== Protein abundance in rat thoracic spinal cord 24 hours after intraspinal saline injection (1 to 415 of 6230) ==

Adult male Sprague Dawley rats had a laminectomy at the T10 level, and saline was injected directly into the spinal cord. This is the vehicle control for intraspinal injection of acrolein, a highly reactive aldehyde produced by lipid peroxidation during secondary injury. After 24 hours the rats were perfused with cold saline, and a small piece of cord containing the injection site was taken for label-free proteomics.

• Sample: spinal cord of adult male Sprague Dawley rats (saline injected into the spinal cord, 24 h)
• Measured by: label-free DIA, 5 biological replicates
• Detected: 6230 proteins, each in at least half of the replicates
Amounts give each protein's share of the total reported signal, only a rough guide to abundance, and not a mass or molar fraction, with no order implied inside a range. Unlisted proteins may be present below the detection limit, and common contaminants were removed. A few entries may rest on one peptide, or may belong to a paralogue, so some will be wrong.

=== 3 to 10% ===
symbol	protein
Mbp	Myelin basic protein
Plp1	Myelin proteolipid protein

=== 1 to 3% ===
gene	name
Cnp	2',3'-cyclic-nucleotide 3'-phosphodiesterase
Gapdh	Glyceraldehyde-3-phosphate dehydrogenase
Gfap	Glial fibrillary acidic protein
Nefl	Neurofilament light polypeptide
Nefm	Neurofilament medium polypeptide
Tuba1c	Tubulin alpha-1C chain
Tuba4a	Tubulin alpha-4A chain
Tubb3	Tubulin beta-3 chain

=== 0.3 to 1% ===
gene	description
AABR07013776.1	EF-hand domain-containing protein
Actb	Actin, cytoplasmic 1
Atp1a2	Sodium/potassium-transporting ATPase subunit alpha-2
Atp1a3	Sodium/potassium-transporting ATPase subunit alpha-3
Atp1b1	Sodium/potassium-transporting ATPase subunit beta-1
Atp5f1a	ATP synthase F(1) complex subunit alpha, mitochondrial
Atp5f1b	ATP synthase F(1) complex catalytic subunit beta, mitochondrial
Ckb	Creatine kinase B-type
Dpysl2	Dihydropyrimidinase-related protein 2
Eno1	Alpha-enolase
Eno2	Gamma-enolase
H2az1	Histone H2A.Z
Hist3h2ba	Histone H2B
Hspa5	Endoplasmic reticulum chaperone BiP
Hspa8	Heat shock cognate 71 kDa protein
Ldhb	L-lactate dehydrogenase B chain
Mdh1	Malate dehydrogenase, cytoplasmic
Mdh2	Malate dehydrogenase, mitochondrial
Mpz	Myelin protein P0
Ndufs1	NADH-ubiquinone oxidoreductase 75 kDa subunit, mitochondrial
Nefh	Neurofilament heavy polypeptide
Pebp1	Phosphatidylethanolamine-binding protein 1
Pkm	Pyruvate kinase PKM
Ppia	Peptidyl-prolyl cis-trans isomerase A
S100b	Protein S100-B
Slc25a4	ADP/ATP translocase 1
Tuba1a	Tubulin alpha-1A chain
Tuba8	Tubulin alpha-8 chain
Tubb2a	Tubulin beta-2A chain
Tubb4a	Tubulin beta chain
Tubb4b	Tubulin beta-4B chain
Tubb5	Tubulin beta-5 chain
Uchl1	Ubiquitin carboxyl-terminal hydrolase isozyme L1
Ywhae	14-3-3 protein epsilon

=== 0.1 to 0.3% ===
gene	name
Aars1	Alanine--tRNA ligase, cytoplasmic
Aco2	Aconitate hydratase, mitochondrial
Acot9	Acyl-CoA thioesterase 9
Actg1	Actin, cytoplasmic 2
Agpat3	1-acylglycerol-3-phosphate O-acyltransferase 3
Ahcyl1	S-adenosylhomocysteine hydrolase-like protein 1
Ahnak2	AHNAK nucleoprotein 2
Alb	Albumin
Aldoa	Fructose-bisphosphate aldolase A
Aldoc	Fructose-bisphosphate aldolase C
Arhgdia	Rho GDP-dissociation inhibitor 1
Atp1a1	Sodium/potassium-transporting ATPase subunit alpha-1
Atp1b2	Sodium/potassium-transporting ATPase subunit beta-2
Atp5mf	ATP synthase F(0) complex subunit f, mitochondrial
Bles03	UPF0696 protein C11orf68 homolog
Calb2	Calretinin
Calm1/Calm2/Calm3	Calmodulin-1
Cd81	CD81 antigen
Cfl1	Cofilin-1
Ckmt1	Creatine kinase U-type, mitochondrial
Cldn11	Claudin-11
Cox4i1	Cytochrome c oxidase subunit 4 isoform 1, mitochondrial
Cox6c2	Cytochrome c oxidase subunit 6C-2
Cs	Citrate synthase, mitochondrial
Dbi	Acyl-CoA-binding protein
Eef1a2	Elongation factor 1-alpha 2
Efhd2	EF-hand domain-containing protein D2
Fabp7	Fatty acid-binding protein, brain
Fermt2	FERM domain containing kindlin 2
Gdi1	Rab GDP dissociation inhibitor alpha
Gdi2	Rab GDP dissociation inhibitor beta
Glipr2	GLI pathogenesis-related 2
Glud1	Glutamate dehydrogenase 1, mitochondrial
Glul	Glutamine synthetase
Gnao1	Guanine nucleotide-binding protein G(o) subunit alpha
Gnb4	Guanine nucleotide-binding protein subunit beta-4
Got1	Aspartate aminotransferase, cytoplasmic
Got2	Aspartate aminotransferase, mitochondrial
H2ac18	Histone H2A type 2-A
H4c2	Histone H4
Hnrnpu	Heterogeneous nuclear ribonucleoprotein U
Hsc70-ps1	Heat shock cognate protein 70, pseudogene 1
Hsp90aa1	Heat shock protein HSP 90-alpha
Hsp90ab1	Heat shock protein HSP 90-beta
Hspa2	Heat shock-related 70 kDa protein 2
Hspd1	60 kDa heat shock protein, mitochondrial
Igbp1	Immunoglobulin-binding protein 1
Ina	Alpha-internexin
Isca2	Iron-sulfur cluster assembly 2, pseudogene 1
Mag	Myelin-associated glycoprotein
Mog	Myelin-oligodendrocyte glycoprotein
Msn	Moesin
Mt-co2	Cytochrome c oxidase subunit 2
Ndrg2	Protein NDRG2
Ndufa4	Cytochrome c oxidase subunit NDUFA4
Nme1	Nucleoside diphosphate kinase A
Nsf	Vesicle-fusing ATPase
Park7	Parkinson disease protein 7 homolog
Pdha1	Pyruvate dehydrogenase E1 component subunit alpha, somatic form, mitochondrial
Pdk3	Protein-serine/threonine kinase
Pea15	Astrocytic phosphoprotein PEA-15
Pfn1	Profilin-1
Pgam1	Phosphoglycerate mutase 1
Pgk1	Phosphoglycerate kinase 1
Prdx1	Peroxiredoxin-1
Prdx2	Peroxiredoxin-2
Prdx5	Peroxiredoxin-5, mitochondrial
Prdx6	Peroxiredoxin-6
Prps1	Ribose-phosphate pyrophosphokinase 1
Psma4	Proteasome subunit alpha type-4
Psmd11	26S proteasome non-ATPase regulatory subunit 11
Psmd2	26S proteasome non-ATPase regulatory subunit 2
Pygb	Glycogen phosphorylase, brain form
Rab4b	Ras-related protein Rab-4B
Sirt2	NAD-dependent protein deacetylase sirtuin-2
Slc1a2	Excitatory amino acid transporter 2
Slc25a3	Solute carrier family 25 member 3
Slc25a5	ADP/ATP translocase 2
Sod2	Superoxide dismutase [Mn], mitochondrial
Stxbp1	Syntaxin-binding protein 1
Thy1	Thy-1 membrane glycoprotein
Tjp2	Tight junction protein 2
Tmprss13	Transmembrane serine protease 13
Tpi1	Triosephosphate isomerase
Tubb2b	Tubulin beta-2B chain
Tubb6	Tubulin beta chain
Vdac1	Non-selective voltage-gated ion channel VDAC1
Vdac3	Non-selective voltage-gated ion channel VDAC3
Vim	Vimentin
Vsnl1	Visinin-like protein 1
Ywhag	14-3-3 protein gamma
Ywhah	14-3-3 protein eta
Ywhaz	14-3-3 protein zeta/delta

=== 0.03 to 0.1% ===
gene_name	protein_name
Abat	4-aminobutyrate aminotransferase, mitochondrial
Abca8a	ATP-binding cassette, subfamily A (ABC1), member 8a
Abce1	ATP binding cassette subfamily E member 1
Abhd10	Palmitoyl-protein thioesterase ABHD10, mitochondrial
Acat2	Acetyl-CoA acetyltransferase, cytosolic
Acly	ATP-citrate synthase
Acot7	Cytosolic acyl coenzyme A thioester hydrolase
Actn4	Alpha-actinin-4
Adss2	Adenylosuccinate synthetase isozyme 2
Ak1	Adenylate kinase isoenzyme 1
Akr1a1	Aldo-keto reductase family 1 member A1
Akr1b1	Aldo-keto reductase family 1 member B1
Aldh1a1	Aldehyde dehydrogenase 1A1
Aldh2	Aldehyde dehydrogenase, mitochondrial
Ank2	Ankyrin 2
Anxa11	Annexin
Anxa2	Annexin A2
Anxa5	Annexin A5
Anxa6	Annexin A6
Ap2a1	AP-2 complex subunit alpha
Ap2a2	AP-2 complex subunit alpha-2
Aqp4	Aquaporin-4
Araf	Serine/threonine-protein kinase A-Raf
Arf2	ADP-ribosylation factor 2
Arf5	ADP-ribosylation factor 5
Arfgef1	Brefeldin A-inhibited guanine nucleotide-exchange protein 1
Arhgap32	Rho GTPase activating protein 32
Atp1b3	Sodium/potassium-transporting ATPase subunit beta-3
Atp2b2	Plasma membrane calcium-transporting ATPase 2
Atp5f1c	ATP synthase F(1) complex subunit gamma, mitochondrial
Atp5f1d	ATP synthase F(1) complex subunit delta, mitochondrial
Atp5me	ATP synthase F(0) complex subunit e, mitochondrial
Atp5mk	ATP synthase F(0) complex subunit k, mitochondrial
Atp5pb	ATP synthase peripheral stalk subunit b, mitochondrial
Atp5pd	ATP synthase peripheral stalk subunit d, mitochondrial
Atp5po	ATP synthase peripheral stalk subunit OSCP, mitochondrial
Atp6v1a	V-type proton ATPase catalytic subunit A
Atp6v1b2	V-type proton ATPase subunit B, brain isoform
Atp6v1e1	V-type proton ATPase subunit E 1
Bcan	Brevican core protein
Bcas1	Breast carcinoma-amplified sequence 1 homolog
Bin1	Myc box-dependent-interacting protein 1
Blvra	Biliverdin reductase A
Cacna2d1	Voltage-dependent calcium channel subunit alpha-2/delta-1
Camk2g	Calcium/calmodulin-dependent protein kinase type II subunit gamma
Canx	Calnexin
Capg	Macrophage-capping protein
Capn2	Calpain-2 catalytic subunit
Capza2	F-actin-capping protein subunit alpha-2
Cd47	Leukocyte surface antigen CD47
Cd59	CD59 glycoprotein
Cd9	CD9 antigen
Cdc42	Cell division control protein 42 homolog
Cend1	Cell cycle exit and neuronal differentiation protein 1
Cisd1	CDGSH iron-sulfur domain-containing protein 1
Cltc	Clathrin heavy chain 1
Cntn1	Contactin-1
Col1a1	Collagen alpha-1(I) chain
Col1a2	Collagen alpha-2(I) chain
Cox5a	Cytochrome c oxidase subunit 5A, mitochondrial
Cox5b	Cytochrome c oxidase subunit 5B, mitochondrial
Cplx2	Complexin-2
Crmp1	Dihydropyrimidinase-related protein 1
Cstb	Cystatin-B
Ctsd	Cathepsin D
Cyc1	Cytochrome c-1
Cycs	Cytochrome c, somatic
Dbt	Dihydrolipoamide acetyltransferase component of pyruvate dehydrogenase complex
Dctn3l1	Dynactin 3-like 1
Ddt	D-dopachrome decarboxylase
Dglucy	D-glutamate cyclase
Dlat	Dihydrolipoyllysine-residue acetyltransferase component of pyruvate dehydrogenase complex, mitochondrial
Dld	Dihydrolipoyl dehydrogenase, mitochondrial
Dlst	Dihydrolipoyllysine-residue succinyltransferase component of 2-oxoglutarate dehydrogenase complex, mitochondrial
Dnm1	Dynamin-1
Dpp3	Dipeptidyl peptidase 3
Dpysl3	Dihydropyrimidinase-related protein 3
Dpysl5	Dihydropyrimidinase-related protein 5
Dst	Dystonin
Dstn	Destrin
Dync1h1	Cytoplasmic dynein 1 heavy chain 1
Eef1a1	Elongation factor 1-alpha 1
Eef2	Elongation factor 2
Eif2s2	Eukaryotic translation initiation factor 2 subunit 2
Eif3c	Eukaryotic translation initiation factor 3 subunit C
Eif5a	Eukaryotic translation initiation factor 5A-1
Endod1	Endonuclease domain containing 1
Enpp6	Glycerophosphocholine cholinephosphodiesterase ENPP6
ENSRNOG00000062500	thioredoxin-dependent peroxiredoxin
ENSRNOG00000068856	glyceraldehyde-3-phosphate dehydrogenase (phosphorylating)
Epb41l3	Erythrocyte membrane protein band 4.1-like 3
Fabp5	Fatty acid-binding protein 5
Fasn	Fatty acid synthase
Fbxo2	F-box protein 2
Fbxo42	F-box protein 42
Fh	Fumarate hydratase, mitochondrial
Fkbp1a	Peptidyl-prolyl cis-trans isomerase FKBP1A
Fkbp8	Peptidyl-prolyl cis-trans isomerase FKBP8
Flnb	Filamin B
Foxred1	FAD-dependent oxidoreductase domain-containing protein 1
Gars1	Glycine--tRNA ligase
Glo1	Lactoylglutathione lyase
Gls	Glutaminase kidney isoform, mitochondrial
GLTP	Glycolipid transfer protein
Gnai2	Guanine nucleotide-binding protein G(i) subunit alpha-2
Gnb1	Guanine nucleotide-binding protein G(I)/G(S)/G(T) subunit beta-1
Gnb2	Guanine nucleotide-binding protein G(I)/G(S)/G(T) subunit beta-2
Gng12	Guanine nucleotide-binding protein subunit gamma
Gpd1	Glycerol-3-phosphate dehydrogenase [NAD(+)], cytoplasmic
Gpd2	Glycerol-3-phosphate dehydrogenase, mitochondrial
Gpi	Glucose-6-phosphate isomerase
Gpm6b	Neuronal membrane glycoprotein M6-b
Gsn	Gelsolin
Gsta3	Glutathione S-transferase alpha-3
Gsta6	Glutathione S-transferase A6
Gstm1	Glutathione S-transferase Mu 1
Gstm5	Glutathione S-transferase Mu 5
Gstm7	Glutathione S-transferase Mu 7
Gstp1	Glutathione S-transferase P
Gtf2i	General transcription factor II-I
Gys1	Glycogen [starch] synthase, muscle
Hadhb	Trifunctional enzyme subunit beta, mitochondrial
Herc1	HECT and RLD domain containing E3 ubiquitin protein ligase family member 1
Hint1	Adenosine 5'-monophosphoramidase HINT1
Hist1h2bc	Histone H2B
Hk1	Hexokinase-1
Hnrnpa2b1	Heterogeneous nuclear ribonucleoproteins A2/B1
Hsp90b1	Endoplasmin
Hspa12a	Heat shock protein family A (Hsp70) member 12A
Hspa1a	Heat shock 70 kDa protein 1A
Hspa4	Heat shock 70 kDa protein 4
Hspb1	Heat shock protein beta-1
Iars1	isoleucine--tRNA ligase
Idh3a	Isocitrate dehydrogenase [NAD] subunit alpha, mitochondrial
Idh3B	Isocitrate dehydrogenase [NAD] subunit beta, mitochondrial
Inpp4a	Inositol polyphosphate-4-phosphatase type I A
Kpna3	Importin subunit alpha
Ldha	L-lactate dehydrogenase A chain
Lgals1	Galectin-1
LOC120103152	Cytochrome c oxidase subunit 6B1-like
Lrp1	Prolow-density lipoprotein receptor-related protein 1
Map1a	Microtubule-associated protein 1A
Map1b	Microtubule-associated protein 1B
Map1lc3a	Microtubule-associated protein 1 light chain 3 alpha
Map1lc3b	Microtubule-associated protein 1 light chain 3 beta
Map6	Microtubule-associated protein 6
Mapk1	Mitogen-activated protein kinase 1
Mapk3	Mitogen-activated protein kinase 3
Mapt	Microtubule-associated protein tau
Mobp	Myelin-associated oligodendrocyte basic protein
Mpst	3-mercaptopyruvate sulfurtransferase
Mtmr2	Phosphatidylinositol-3,5-bisphosphate 3-phosphatase MTMR2
Myh14	Myosin heavy chain 14
Nars1	Asparagine--tRNA ligase, cytoplasmic
Ncald	Neurocalcin-delta
Ncam1	Neural cell adhesion molecule 1
Ncdn	Neurochondrin
Ndufa13	NADH dehydrogenase [ubiquinone] 1 alpha subcomplex subunit 13
Ndufs3	NADH dehydrogenase [ubiquinone] iron-sulfur protein 3, mitochondrial
Ndufv2	NADH dehydrogenase [ubiquinone] flavoprotein 2, mitochondrial
Nfasc	Neurofascin
Nme2	Nucleoside diphosphate kinase B
Nnt	proton-translocating NAD(P)(+) transhydrogenase
Nptn	Neuroplastin
Nqo2	Ribosyldihydronicotinamide dehydrogenase [quinone]
Ogdhl	2-oxoglutarate dehydrogenase-like, mitochondrial
Omg	Oligodendrocyte-myelin glycoprotein
Opcml	Opioid-binding protein/cell adhesion molecule
P11517	Hemoglobin subunit beta-2
P56571	ES1 protein homolog, mitochondrial
Padi2	Protein-arginine deiminase type-2
Pafah1b2	Platelet-activating factor acetylhydrolase IB subunit alpha2
Pars2	Probable proline--tRNA ligase, mitochondrial
Pcmt1	Protein-L-isoaspartate(D-aspartate) O-methyltransferase
Pdhb	Pyruvate dehydrogenase E1 component subunit beta, mitochondrial
Pdia3	Protein disulfide-isomerase A3
Pdia4	Protein disulfide-isomerase A4
Pfkm	ATP-dependent 6-phosphofructokinase, muscle type
Pfkp	ATP-dependent 6-phosphofructokinase, platelet type
Pfn2	Profilin-2
Pgm1	Phosphoglucomutase-1
Phb1	Prohibitin 1
Phb2	Prohibitin-2
Phgdh	D-3-phosphoglycerate dehydrogenase
Pi4ka	Phosphatidylinositol 4-kinase alpha
Picalm	Phosphatidylinositol-binding clathrin assembly protein
Plcl1	Inactive phospholipase C-like protein 1
Ppp1ca	Serine/threonine-protein phosphatase PP1-alpha catalytic subunit
Ppp2cb	Serine/threonine-protein phosphatase 2A catalytic subunit beta isoform
Ppp2r1a	Protein phosphatase 2 scaffold subunit A alpha
Ppp3ca	Protein phosphatase 3 catalytic subunit alpha
Prdx4	Peroxiredoxin-4
Prph	Peripherin
Prune1	Exopolyphosphatase PRUNE1
Psmb7	Proteasome subunit beta type-7
Ptpn23	Tyrosine-protein phosphatase non-receptor type 23
Ptpn9	Tyrosine-protein phosphatase non-receptor type 9
Pura	Transcriptional activator protein Pur-alpha
Purb	Transcriptional regulator protein Pur-beta
Pycr3	Pyrroline-5-carboxylate reductase 3
Q6LED0	Histone H3.1
Qdpr	Dihydropteridine reductase
Rab10	Ras-related protein Rab-10
Rab15	Ras-related protein Rab-15
Rab1A	Ras-related protein Rab-1A
Rab3a	Ras-related protein Rab-3A
Rab4a	Ras-related protein Rab-4A
Rabl6	RAB, member RAS oncogene family-like 6
Rac1	Ras-related C3 botulinum toxin substrate 1
Rala	Ras-related protein Ral-A
Rap1a	Ras-related protein Rap-1A
Rhoa	Transforming protein RhoA
Rhog	Ras homolog family member G
Rnd2	Rho family GTPase 2
Rnh1	Ribonuclease inhibitor
Rps21	Small ribosomal subunit protein eS21
Rtn3	Reticulon-3
Sbds	Ribosome maturation protein SBDS
Sdha	Succinate dehydrogenase [ubiquinone] flavoprotein subunit, mitochondrial
Septin7	Septin-7
Septin8	Septin-8
Sh3gl2	Endophilin-A1
Slc12a5	Solute carrier family 12 member 5
Slc25a12	Electrogenic aspartate/glutamate antiporter SLC25A12, mitochondrial
Slc4a4	Electrogenic sodium bicarbonate cotransporter 1
Slc6a11	Sodium- and chloride-dependent GABA transporter 3
Snap25	Synaptosomal-associated protein 25
Snca	Alpha-synuclein
Sncb	Beta-synuclein
Sncg	Gamma-synuclein
Snx18	Sorting nexin
Sod1	Superoxide dismutase [Cu-Zn]
Spg7	Mitochondrial inner membrane m-AAA protease component paraplegin
Sptan1	Spectrin alpha chain, non-erythrocytic 1
Sptbn1	Spectrin beta chain
Sptbn2	Spectrin beta chain, non-erythrocytic 2
Sqor	Sulfide quinone oxidoreductase
Stip1	Stress-induced-phosphoprotein 1
Stmn1	Stathmin
Stx1b	Syntaxin-1B
Suclg1	Succinate--CoA ligase [ADP/GDP-forming] subunit alpha, mitochondrial
Syn1	Synapsin-1
Syn2	Synapsin-2
Syp	Synaptophysin
Sypl1	Synaptophysin-like 1
Syt2	Synaptotagmin-2
Tagln3	Transgelin-3
Tars2	Threonine--tRNA ligase, mitochondrial
Timm44	Mitochondrial import inner membrane translocase subunit TIM44
Tkt	Transketolase
Tln1	Talin 1
Tln2	Talin 2
Tmt1a	Thiol methyltransferase 1A
Tmx2	Thioredoxin-related transmembrane protein 2
Tnr	Tenascin-R
Tollip	Toll-interacting protein
Tppp	Tubulin polymerization-promoting protein
Tppp3	Tubulin polymerization-promoting protein family member 3
Tst	Thiosulfate sulfurtransferase
Tubal3	Tubulin alpha chain
Txn	Thioredoxin
Uap1l1	UDP-N-acetylglucosamine pyrophosphorylase 1 like 1
Uba1	Ubiquitin-like modifier-activating enzyme 1
Uba52	Ubiquitin-ribosomal protein eL40 fusion protein
Ube2n	Ubiquitin-conjugating enzyme E2 N
Ube2v2	Ubiquitin-conjugating enzyme E2 variant 2
Uqcrc1	Cytochrome b-c1 complex subunit 1, mitochondrial
Uqcrc2	Cytochrome b-c1 complex subunit 2, mitochondrial
Uqcrfs1	Cytochrome b-c1 complex subunit Rieske, mitochondrial
Uqcrh	Cytochrome b-c1 complex subunit 6, mitochondrial
Usp14	Ubiquitin carboxyl-terminal hydrolase
Vapa	Vesicle-associated membrane protein-associated protein A
Vat1	Synaptic vesicle membrane protein VAT-1 homolog
Vcp	Transitional endoplasmic reticulum ATPase
Vdac2	Non-selective voltage-gated ion channel VDAC2
Wars1	Tryptophan--tRNA ligase, cytoplasmic
Wdr1	WD repeat-containing protein 1
Zc3h15	Zinc finger CCCH domain-containing protein 15

The myelin proteins Plp1 and Mbp lead the list, ahead of tubulins, neurofilaments and the astrocyte markers Gfap and S100b, as expected for a cord rich in white matter. Myelin protein P0 (Mpz) is a peripheral myelin protein and probably comes from attached nerve roots. Hemoglobin chains are still prominent despite perfusion, and the tissue was handled surgically, so this is not an untouched cord.